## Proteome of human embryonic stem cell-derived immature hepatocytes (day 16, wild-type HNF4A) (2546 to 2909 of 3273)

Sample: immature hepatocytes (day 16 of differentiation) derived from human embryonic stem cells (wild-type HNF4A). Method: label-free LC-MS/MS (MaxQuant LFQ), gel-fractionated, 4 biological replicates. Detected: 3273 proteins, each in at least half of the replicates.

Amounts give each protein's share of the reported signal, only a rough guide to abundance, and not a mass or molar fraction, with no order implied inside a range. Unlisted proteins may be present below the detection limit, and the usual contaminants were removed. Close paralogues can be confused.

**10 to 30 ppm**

ABCE1
ABHD16A
ABI1
AKR1C1
ARFGAP1
ARHGEF10
ARID3A
ASPSCR1
ATG3
ATL2
ATL3
ATP5PF
ATPAF2
AUH
BET1
BLOC1S2
CARMIL1
CCDC50
CHDH
CHORDC1
CMTM4
COMMD2
CPE
CPSF6
CTNNBL1
DCTN4
DDX3X/DDX3Y
DENND4C
DHRS4
DHRS7B
DNASE2
DOP1B
DRAM2
DST
EHBP1
EHD4
EIF1AD
EIF2B2
EMC2
EPB41L3
ERBB2
EXOC8
F3
FADS2
FHIT
FKBP5
FLYWCH2
FN3K
FN3KRP
GMDS
GNPAT
GPD1
GSTM1
H1-0
HEATR5B
HMG20A
HS1BP3
HTRA2
IKBIP
IMMT
KDM1A
KIAA0319L
KIFBP
KRT7
L2HGDH
LAGE3
LCLAT1
LMAN2L
LSM7
LYRM4
LYRM7
MAD2L1
MAP1LC3B/MAP1LC3B2
MCM6
MDN1
MECR
METTL26
MGME1
MICAL1
MMGT1
MMS19
MRPL23
MRPL3
MRPS21
MRPS24
MTA2
MTFP1
MTHFS
MTX2
MYL4
NAA20
NAA25
NAXD
NDUFB8
NDUFS6
NTPCR
NUBP1
NUDT3
PACS1
PDE6D
PEX14
PHACTR4
PLA2G12B
PLCB3
POGZ
PPP2R5E
PREB
PRPF3
RBM26
RBM39
RBM47
RELL1
RNF213
RNMT
RPL14
RPL30
RTCA
RTF1
RUFY3
SARDH
SARM1
SARS2
SCAF4
SETD3
SKIC8
SLC29A1
SLC35A2
SLC41A3
SLC43A2
SMG1
SNTB2
SRSF1
SRSF5
STK24
SYNJ2
TACC2
TIA1
TIMM8B
TMED1
TMEM230
TMT1A
TMX3
TOX4
TPBG
TSC2
TSFM
TXLNG
UBA5
UBE2D2
UPP1
VMA21
VPS13D
VPS36
WBP11
WDR77
WIPF1
ZDHHC20
ZFR

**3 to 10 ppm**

ACIN1
AGFG1
AGPAT2
AIMP2
ALG13
ALG2
AMDHD2
AP2A2
AP2M1
APOL2
ARL5B
ATAD3A/ATAD3B
ATP6AP2
ATXN7L3B
AUP1
BABAM1
BAD
BLOC1S5
BORCS8
BPHL
BPNT2
BROX
C1orf50
CCNK
CDC34
CDC42BPB
CDK5
CERS6
CLCN5
CNTNAP1
COG3
COG5
CPT1A
CPTP
CRB3
CRYZL1
CSNK1A1
CSNK2A2
CSNK2B
CYBA
CYP2S1
CYSTM1
DCUN1D1
DDX5
DENND10/DENND10P1
DICER1
DMAC2L
DNAJC7
DPEP1
EFHD1
EIF2B3
EIF2B4
EOGT
EPG5
EPS8L1
ESYT2
EXOC5
EXOSC8
FAM136A
FBL
FOCAD
GATD1
GFER
GGA1
GGPS1
GLG1
GLUD2
GMPPA
GMPR2
GNL1
GOLPH3
GPAA1
GPCPD1
GSK3A
HAO2
HAT1
HEXIM1
HIP1R
HOOK1
HPCAL1/HPCA
HTATSF1
IBA57
IPO4
IRF3
ISCA1
JAGN1
KPNA6
LAD1
LMCD1
MARCKSL1
MCM7
MCMBP
MED18
MERTK
MFSD12
MFSD8
MIF
MPP1
MRPL30
MTDH
NCK2
NCOR1
NDUFA10
NDUFA8
NDUFV1
NELFB
NFKB2
NME6
NR2C2AP
NUP88
OARD1
OSGEP
PCTP
PDCD4
PEX13
PEX19
PFDN6
PGPEP1
PIP4K2A
PLAAT3
PLOD2
PLSCR3
POGLUT2
PPFIBP2
PPP2R5A
PPP6R1
PQBP1
PRPF6
PRXL2B
PTBP3
PTDSS2
PTGFRN
PUM1
RAB23
RAB3GAP1
RABL3
RALGAPA2
RBM33
RECQL
RHOB
RMDN3
RNASEH2C
RNF5
RNF7
RPAP1
RPL21
RPL26/RPL26L1
RPL32
RRAS
RRM1
RRP12
RTN2
RUSF1
SAFB
SCLY
SDCBP
SDSL
SEH1L
SELENOS
SFXN4
SIRT5
SLC16A2
SLC16A3
SLC26A11
SLC39A11
SLC4A1AP
SLC5A6
SLCO2B1
SMAP1
SMPDL3B
SNX8
SPAG7
SPINT2
SSH3
STARD10
STK39
STS
TAB3
TACC1
TAPBP
TBC1D23
TBCC
TBCD
TIMM10
TIMM29
TM7SF2
TMEM41A
TMEM63B
TP53I11
TPRG1L
TPRKB
TRAPPC1
TRAPPC11
TRAPPC6B
TSTD1
TXNL4A
UBE2R2
UBE4A
UGT1A6/UGT1A10/UGT1A1/…
UPF1
USP19
VPS26B
VPS35L
WDR44
WLS
ZFYVE16